D-ribitol-5-phosphate cytidylyltransferase (Crppa), Mus musculus [Q5RJG7]

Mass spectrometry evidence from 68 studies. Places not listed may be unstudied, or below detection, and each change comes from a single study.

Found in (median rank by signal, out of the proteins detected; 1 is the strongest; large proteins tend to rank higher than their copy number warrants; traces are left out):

cardiac outflow tract; no. 870 of 6200 (1 study)
small intestine; no. 1100 of 6900 (1 study)
midbrain; no. 2200 of 5100 (1 study)
peripheral nerve; no. 1900 of 2900 (1 study)
dorsal root ganglion; no. 3200 of 7900 (3 studies, 2400 to 5400)
sciatic nerve; no. 3000 of 6400 (5 studies, 2100 to 4800)
spinal cord; no. 2900 of 5400 (2 studies, 2100 to 3800)
soleus muscle; no. 2900 of 4900 (2 studies, 2800 to 2900)
cortex; no. 3400 of 6700 (1 study)
thalamus; no. 3900 of 8800 (1 study)
visceral adipose tissue; no. 4000 of 8700 (1 study)
subcutaneous adipose tissue; no. 4100 of 8700 (1 study)
hippocampus; no. 3200 of 5500 (9 studies, middle half 3100 to 4100)
pancreas; no. 3900 of 7900 (1 study)
striatum; no. 3700 of 7000 (2 studies, 2400 to 5000)
nucleus pulposus; no. 2900 of 4300 (1 study)
retina; no. 3600 of 6100 (5 studies, 1500 to 3700)
hypothalamus; no. 3700 of 6300 (3 studies, 2200 to 4300)
mini-oocytes; no. 3700 of 6000 (1 study)
cerebellum; no. 4000 of 6400 (2 studies, 3100 to 4800)
nucleus accumbens; no. 3600 of 5400 (1 study)
cerebral cortex; no. 4200 of 6800 (3 studies, 3400 to 5200)
glomeruli; no. 5100 of 9700 (1 study)
prefrontal cortex; no. 4300 of 6300 (2 studies)
brain; no. 4500 of 6900 (11 studies, middle half 3900 to 5200)
liver; no. 4700 of 7500 (6 studies, 2500 to 6300)
B16-F10 cells; no. 4700 of 7400 (1 study)
forebrain; no. 5000 of 7600 (1 study)
kidney; no. 5300 of 8300 (2 studies, 4200 to 6400)
brown adipose tissue; no. 5400 of 7900 (1 study)

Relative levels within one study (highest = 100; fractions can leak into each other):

dorsal spinal cord 100, dorsal root ganglion 81, sciatic nerve 42

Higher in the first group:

cold (5 °C) vs thermoneutral (30 °C), 3 weeks [liver of male C57BL/6J mice]: 3.3× (n=8)
early pachytene vs zygotene spermatocytes [sorted male germ cells from mouse testis]: 2.5× (n=3)

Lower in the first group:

medium from Atg7 knockout adipocytes vs medium from wild type adipocytes, both on high-fat diet [medium conditioned for 24 h by gonadal white adipose tissue adipocytes from high-fat-diet-fed mice]: 1.6× (n=4)
sepsis-associated acute kidney injury vs sepsis without kidney injury, both 24 h after LPS [kidney of adult male C57BL/6 mice]: 1.6× (n=6)
zygotene vs leptotene spermatocytes [sorted male germ cells from mouse testis]: 2.1× (n=3)